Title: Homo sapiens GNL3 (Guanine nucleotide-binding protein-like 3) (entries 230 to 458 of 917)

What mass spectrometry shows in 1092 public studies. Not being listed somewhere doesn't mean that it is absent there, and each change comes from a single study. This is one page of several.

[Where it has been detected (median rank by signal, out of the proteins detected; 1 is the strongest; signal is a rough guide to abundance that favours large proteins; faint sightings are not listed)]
- CaOV3 cells [no. 1200 of 5000 (1 study)]
- HEK293A cells [no. 1100 of 4400 (1 study)]
- fibroblasts (Homo sapiens with Murine respirovirus) [no. 1400 of 7300 (1 study)]
- SeAx cells [no. 990 of 3500 (1 study)]
- OCI-AML3 cells [no. 1100 of 4300 (3 studies, 770 to 1500)]
- Calu-3 cells [no. 1500 of 7400 (2 studies, 860 to 2000)]
- Jurkat cells [no. 1300 of 5900 (18 studies, middle half 1000 to 1600)]
- CD4+CCR6+ T cells [no. 1200 of 5000 (1 study)]
- NCH82 cells [no. 860 of 2600 (1 study)]
- Mono-Mac-6 cells [no. 1300 of 6000 (1 study)]
- U2OS cells [no. 1200 of 5200 (18 studies, middle half 990 to 1500)]
- JHOC-5 cells [no. 1400 of 6900 (2 studies, 880 to 1900)]
- Huh1 cells [no. 1300 of 5900 (2 studies, 1100 to 1500)]
- gingival fibroblasts (Homo sapiens with Human alphaherpesvirus 1) [no. 1200 of 5200 (1 study)]
- Huh7 xenograft tumor (Homo sapiens with Mus musculus) [no. 1100 of 4400 (1 study)]
- NCI-H2030 cells [no. 1300 of 5600 (2 studies, 1200 to 1400)]
- EA.hy926 cells [no. 1500 of 7900 (2 studies, 1400 to 1700)]
- H4 neuroglioma cells [no. 1000 of 3500 (1 study)]
- HMy2.C1R cells [no. 1500 of 7700 (1 study)]
- pleura [no. 1300 of 5500 (1 study)]
- glioma stem cells [no. 1500 of 7000 (3 studies, 1400 to 1700)]
- EOL-1 cells [no. 1300 of 5900 (1 study)]
- HFFF2 cells [no. 1400 of 6700 (1 study)]
- RH36 cells [no. 1200 of 4300 (1 study)]
- Merkel cell carcinoma xenograft tumor (Homo sapiens with Mus musculus) [no. 1800 of 11000 (1 study)]
- tumor [no. 1400 of 6200 (1 study)]
- MRC-5 cells (Homo sapiens with Simian adenovirus Y25 with Severe acute respiratory syndrome coronavirus 2) [no. 1400 of 5900 (1 study)]
- acute myeloid leukemia cells [no. 1200 of 4300 (1 study)]
- colorectal cancer organoids [no. 1400 of 6300 (2 studies, 850 to 2000)]
- hematopoietic stem cells [no. 1100 of 3500 (1 study)]
- A375R cells [no. 1400 of 5600 (1 study)]
- MM.1S cells [no. 1400 of 5600 (8 studies, middle half 960 to 1400)]
- iPSC-derived cardiomyocyte differentiation culture [no. 1200 of 4400 (1 study)]
- HFFF-TERT fibroblasts (Homo sapiens with human cytomegalovirus) [no. 1400 of 5800 (1 study)]
- NCI-H660 cells [no. 1800 of 9500 (1 study)]
- HFFF-TERT fibroblasts (Homo sapiens with Vaccinia virus) [no. 1500 of 6900 (2 studies, 1200 to 1800)]
- 1411H cells [no. 830 of 2100 (1 study)]
- fibroblasts [no. 1400 of 5700 (6 studies, 740 to 2500)]
- MDA-MB-231 cells [no. 1200 of 4600 (36 studies, middle half 890 to 1500)]
- iPSC-derived midbrain progenitor cells [no. 1500 of 6700 (1 study)]
- Calu-3 cells (Homo sapiens with Severe acute respiratory syndrome coronavirus 2) [no. 1600 of 7400 (4 studies, 1100 to 2000)]
- A549 cells (Homo sapiens with Severe acute respiratory syndrome coronavirus 2) [no. 1200 of 4100 (4 studies, 650 to 1500)]
- SW48 cells [no. 1100 of 3400 (1 study)]
- iPSC-derived podocytes [no. 1100 of 3400 (1 study)]
- HK-2 cells (Homo sapiens with Severe acute respiratory syndrome coronavirus 2) [no. 1200 of 4300 (1 study)]
- Ramos cells [no. 1200 of 4500 (5 studies, 910 to 4100)]
- cholangiocytes [no. 1600 of 7500 (1 study)]
- pericytes [no. 1500 of 6500 (1 study)]
- MNT-1 cells [no. 1400 of 5800 (2 studies, 1200 to 1600)]
- HT-1080 cells [no. 1300 of 5000 (5 studies, 680 to 1600)]
- pancreatic cancer cells [no. 1500 of 6300 (3 studies, 820 to 2000)]
- glioblastoma cells [no. 1500 of 6400 (5 studies, 840 to 2900)]
- skin tumor [no. 1500 of 6500 (1 study)]
- brain endothelial cells [no. 1700 of 8500 (1 study)]
- LNCaP-abl cells [no. 810 of 1900 (1 study)]
- NCM460 cells [no. 690 of 1300 (1 study)]
- JSQ-3 cells [no. 1100 of 3300 (1 study)]
- lymphoblastoid cells [no. 1100 of 3600 (2 studies, 1000 to 1300)]
- UT-7 cells [no. 1400 of 5900 (1 study)]
- HFFF-TERT fibroblasts [no. 1600 of 6900 (2 studies, 1200 to 1900)]
- colon organoids [no. 1300 of 4800 (2 studies, 1300 to 1400)]
- lung endothelial cells [no. 1800 of 8500 (1 study)]
- SCC-25 cells [no. 1100 of 3300 (1 study)]
- HFFF2 cells (Homo sapiens with Human betaherpesvirus 5) [no. 1600 of 6800 (1 study)]
- ARPE-19 cells [no. 1600 of 6600 (2 studies, 1300 to 1800)]
- KURAMOCHI cells [no. 1400 of 5100 (1 study)]
- MV4-11 cells [no. 1500 of 6300 (6 studies, 1100 to 2100)]
- GAMG cells [no. 1600 of 7000 (2 studies, 1400 to 1800)]
- HaCaT cells [no. 1300 of 4900 (6 studies, 1000 to 1500)]
- C1R cells [no. 910 of 2200 (1 study)]
- cancer-associated fibroblasts [no. 1600 of 6700 (2 studies, 1300 to 1800)]
- HCCLM3 cells [no. 1500 of 5800 (1 study)]
- skin fibroblasts [no. 1300 of 4400 (7 studies, 1100 to 3100)]
- aortic smooth muscle cells [no. 1400 of 5300 (1 study)]
- SK-N-SH cells (Homo sapiens with Severe acute respiratory syndrome coronavirus 2) [no. 1300 of 4600 (1 study)]
- valve interstitial cells [no. 1700 of 7600 (1 study)]
- ChiPS4 cells [no. 1200 of 3900 (1 study)]
- RMG-1 cells [no. 980 of 2500 (1 study)]
- HUVEC [no. 1600 of 6500 (5 studies, 1100 to 1900)]
- AML cells [no. 1500 of 5800 (4 studies, 690 to 2900)]
- KM12L4a cells [no. 1500 of 5600 (1 study)]
- BPH1 cells [no. 790 of 1600 (1 study)]
- MOLT-4 cells [no. 1500 of 5600 (2 studies, 1400 to 1500)]
- Huh7 cells (Homo sapiens with SARS coronavirus) [no. 1600 of 6500 (1 study)]
- N/TERT keratinocytes [no. 1400 of 4700 (1 study)]
- PC-3 and PC-3M cells [no. 1000 of 2600 (1 study)]
- kidney endothelial cells [no. 1800 of 8500 (1 study)]
- bladder cancer cell lines [no. 1400 of 4900 (1 study)]
- articular chondrocytes [no. 1700 of 7200 (1 study)]
- aortic endothelial cells [no. 1900 of 8600 (1 study)]
- H1792 cells [no. 1100 of 2900 (1 study)]
- SK-HEP-1 cells [no. 1200 of 3600 (1 study)]
- EGI-1 cells [no. 1600 of 5800 (1 study)]
- SNU-423 cells [no. 1700 of 6600 (1 study)]
- MAST109 cells [no. 1900 of 8700 (1 study)]
- CuFi-5 cells [no. 1200 of 3700 (1 study)]
- CD8+ T cells [no. 1100 of 2900 (1 study)]
- NB4 cells [no. 1400 of 4900 (2 studies, 970 to 1900)]
- MKL-1 cells (Homo sapiens with Merkel cell polyomavirus) [no. 1300 of 3900 (1 study)]
- BT-549 cells [no. 1600 of 5900 (4 studies, 1300 to 1600)]
- A673 cells [no. 1600 of 5900 (2 studies, 1500 to 1700)]
- ECRF24 cells [no. 1200 of 3300 (1 study)]
- MCF7-TR cells [no. 1200 of 3100 (1 study)]
- endothelial colony forming cells [no. 1900 of 8300 (1 study)]
- SW1990 cells [no. 1700 of 7000 (1 study)]
- C-33 A cells [no. 770 of 1400 (1 study)]
- liver sinusoidal endothelial cells [no. 1700 of 6800 (1 study)]
- iPSC-derived astrocytes (Homo sapiens with JC polyomavirus) [no. 1800 of 7600 (1 study)]
- glioblastoma stem cells [no. 1100 of 2900 (2 studies, 1000 to 1200)]
- naive pluripotent stem cells [no. 1400 of 4300 (1 study)]
- U-87 MG cells [no. 1500 of 5200 (4 studies, 1100 to 2000)]
- neural stem cells [no. 1900 of 8400 (2 studies, 1500 to 2400)]
- iPSC-derived neuronal cells [no. 1900 of 7600 (1 study)]
- stem cell-derived cerebral organoids [no. 1600 of 5600 (1 study)]
- CD8+ CAR-T cells [no. 1700 of 6400 (1 study)]
- iPSC-derived neural cells [no. 1900 of 8300 (1 study)]
- NCI-H1975 cells [no. 1600 of 5500 (2 studies, 1300 to 1800)]
- DKFZ-BT40 cells [no. 1600 of 5600 (1 study)]
- adipocytes [no. 1200 of 3000 (1 study)]
- intrahepatic cholangiocarcinoma cell lines [no. 1100 of 2700 (1 study)]
- trophoblast stem cells [no. 1600 of 5200 (2 studies, 1300 to 1800)]
- C-28/I2 cells [no. 1300 of 3800 (1 study)]
- NCI-H23 cells [no. 1600 of 5400 (2 studies, 810 to 2400)]
- THP-1 macrophages [no. 1500 of 4900 (7 studies, 1200 to 1900)]
- Caco-2 cells [no. 1600 of 5200 (5 studies, 880 to 2700)]
- BT-474 cells [no. 1700 of 5800 (4 studies, 680 to 2500)]
- brainstem organoids [no. 1200 of 3000 (1 study)]
- midbrain organoids [no. 1700 of 6300 (1 study)]
- IMR-32 cells [no. 1200 of 3200 (1 study)]
- OECM-1 cells [no. 1800 of 6700 (1 study)]
- NB1 cells [no. 2000 of 8300 (2 studies, 1500 to 2600)]
- THP-1 cells (Homo sapiens with Semliki Forest virus) [no. 1500 of 4900 (1 study)]
- WM-266-4 cells [no. 1100 of 2500 (1 study)]
- coronary artery endothelial cells [no. 1500 of 4800 (2 studies, 1000 to 2000)]
- HFF-1 cells [no. 1500 of 4700 (4 studies, 1300 to 2300)]
- hepatic stellate cells [no. 1800 of 6400 (1 study)]
- BT-20 cells [no. 2000 of 8100 (1 study)]
- H226 cells [no. 1200 of 3100 (1 study)]
- osteoblasts [no. 1900 of 7100 (1 study)]
- pericytes (Homo sapiens with Human immunodeficiency virus 1 with Severe acute respiratory syndrome coronavirus 2) [no. 1800 of 6500 (1 study)]
- iPSC-derived endothelial cells [no. 1800 of 6700 (1 study)]
- LNCaP AI cells [no. 1800 of 6700 (1 study)]
- mobilized peripheral blood CD34+ cells [no. 2000 of 8300 (1 study)]
- pericytes (Homo sapiens with Severe acute respiratory syndrome coronavirus 2) [no. 1800 of 6500 (1 study)]
- Caki-1 cells [no. 1200 of 2800 (2 studies, 1000 to 1300)]
- HLE-B3 cells [no. 1500 of 4600 (1 study)]
- SK-N-SH cells [no. 1300 of 3300 (1 study)]
- AML blasts [no. 1700 of 5800 (2 studies, 1600 to 1800)]
- PC-3 cells [no. 1700 of 5800 (10 studies, middle half 1300 to 1800)]
- SK-OV-3 cells [no. 1400 of 3900 (5 studies, 890 to 2000)]
- 143B cells [no. 1500 of 4500 (1 study)]
- HPAC cells [no. 1400 of 4100 (2 studies, 1400 to 1500)]
- TEX cells [no. 1900 of 6800 (1 study)]
- trophectoderm stem cells [no. 1200 of 3000 (1 study)]
- DKFZ-BT66 cells [no. 1700 of 5700 (1 study)]
- A549 cells (Homo sapiens with Influenza B virus) [no. 1700 of 5300 (1 study)]
- AsPC-1 cells [no. 1700 of 5300 (2 studies, 1400 to 1900)]
- liver endothelial cells [no. 2100 of 8400 (1 study)]
- melanoma [no. 2000 of 7400 (2 studies, 1700 to 2200)]
- CD34+ bone marrow cells [no. 1500 of 4100 (1 study)]
- SK-N-SH cells (Homo sapiens with Japanese encephalitis virus) [no. 1300 of 3200 (1 study)]
- telencephalic organoids [no. 1800 of 5900 (1 study)]
- colorectal tumor [no. 1800 of 6100 (3 studies, 1300 to 2400)]
- HSMM-C3 cells [no. 1500 of 4100 (1 study)]
- T cells [no. 1500 of 4400 (5 studies, 1200 to 2500)]
- WPMY-1 cells [no. 1300 of 3100 (1 study)]
- SEM cells [no. 2100 of 8100 (1 study)]
- MCF-7 cells [no. 1700 of 5600 (24 studies, middle half 1100 to 2200)]
- MOLT-16 cells [no. 1300 of 3400 (1 study)]
- MFM223 and MDA-MB-231 cells [no. 1900 of 6900 (1 study)]
- fibroblasts (Homo sapiens with human cytomegalovirus) [no. 1900 of 6600 (1 study)]
- epidermis [no. 1200 of 2600 (1 study)]
- H1944 cells [no. 1200 of 2700 (1 study)]
- OV81.2 cells [no. 2000 of 7200 (1 study)]
- MRC-5 cells [no. 1600 of 4700 (2 studies, 1500 to 1800)]
- memory T cells [no. 1700 of 5500 (1 study)]
- ACHN cells [no. 1400 of 3400 (1 study)]
- esophagus [no. 1800 of 5900 (2 studies, 420 to 3200)]
- olfactory neuroepithelial cells [no. 1300 of 2900 (1 study)]
- BxPC-3 cells [no. 1100 of 2400 (1 study)]
- blood outgrowth endothelial cells [no. 2200 of 8300 (1 study)]
- CHME3 cells [no. 1500 of 3800 (1 study)]
- naive T cells [no. 1700 of 5400 (1 study)]
- umbilical vein endothelial cells [no. 1800 of 5600 (4 studies, 1100 to 2300)]
- HFF-1 cells (Homo sapiens with Human betaherpesvirus 5) [no. 1700 of 5100 (1 study)]
- iPSC-derived neurons [no. 2000 of 6800 (6 studies, 710 to 3900)]
- T47D cells [no. 1700 of 4800 (7 studies, 810 to 2100)]
- SaOS-2 cells [no. 1800 of 5400 (2 studies, 310 to 3200)]
- UMRC-2 cells [no. 1200 of 2400 (1 study)]
- pancreatic stellate cells [no. 1600 of 4200 (1 study)]
- Caki-2 cells [no. 1400 of 3300 (1 study)]
- peripheral blood leukemia cells [no. 1800 of 5600 (3 studies, 1600 to 1800)]
- C3A cells [no. 1400 of 3400 (1 study)]
- A-498 cells [no. 1800 of 5300 (2 studies, 1500 to 2100)]
- peripheral blood AML blasts [no. 1800 of 5500 (1 study)]
- SW1710 cells [no. 1200 of 2500 (1 study)]
- B cells [no. 1700 of 4900 (2 studies, 1400 to 1900)]
- leukemic stem/progenitor cells [no. 2100 of 7800 (1 study)]
- RPE1 cells [no. 1300 of 3000 (5 studies, 660 to 2400)]
- HCT-15 cells [no. 1900 of 5900 (2 studies, 790 to 3000)]
- myotubes [no. 1500 of 3700 (2 studies, 1400 to 1600)]
- bone marrow mesenchymal stem cells [no. 1800 of 5500 (2 studies, 1400 to 2200)]
- SK-N-SH cells (Homo sapiens with West Nile virus) [no. 1400 of 3200 (1 study)]
- SET-2 cells [no. 1900 of 5900 (1 study)]
- iPSC-derived cardiomyocytes [no. 1900 of 6100 (6 studies, 750 to 2800)]
- keratinocytes [no. 1600 of 4200 (4 studies, 1200 to 2400)]
- P12-ICHIKAWA cells [no. 1400 of 3300 (1 study)]
- lentoid bodies [no. 2300 of 8700 (1 study)]
- HEK293T cells (Homo sapiens with Severe acute respiratory syndrome coronavirus 2) [no. 1800 of 5200 (1 study)]
- cardiac endothelial cells [no. 2300 of 8400 (1 study)]
- BT12 cells [no. 1200 of 2400 (1 study)]
- 786-O cells [no. 1200 of 2200 (1 study)]
- breast cell lines [no. 1200 of 2300 (1 study)]
- 2102Ep cells [no. 1400 of 3200 (1 study)]
- AC16 cells [no. 2100 of 6500 (2 studies, 1800 to 2300)]
- UPMM3 cells [no. 1500 of 3200 (1 study)]
- Ishikawa cells [no. 2100 of 6800 (1 study)]
- iPSC-derived astrocytes [no. 2100 of 6800 (4 studies, 1400 to 2900)]
- UPMD2 cells [no. 1500 of 3200 (1 study)]
- cardiac fibroblasts [no. 1600 of 3900 (1 study)]
- synovial membrane [no. 2200 of 7000 (1 study)]
- breast tumor [no. 1700 of 4400 (6 studies, 890 to 3700)]
- skin [no. 1900 of 5200 (3 studies, 1800 to 2800)]
- astrocytes (Homo sapiens with Human immunodeficiency virus 1 with Severe acute respiratory syndrome coronavirus 2) [no. 2000 of 5600 (1 study)]
- myospheres [no. 1300 of 2500 (1 study)]
- medulloblastoma [no. 2300 of 7700 (2 studies, 2100 to 2600)]
- metastatic pancreatic ductal adenocarcinoma tumor [no. 2200 of 7000 (1 study)]
- epidermal keratinocytes [no. 1500 of 3400 (2 studies, 1300 to 1800)]
- CHLA-266 cells [no. 1400 of 2700 (1 study)]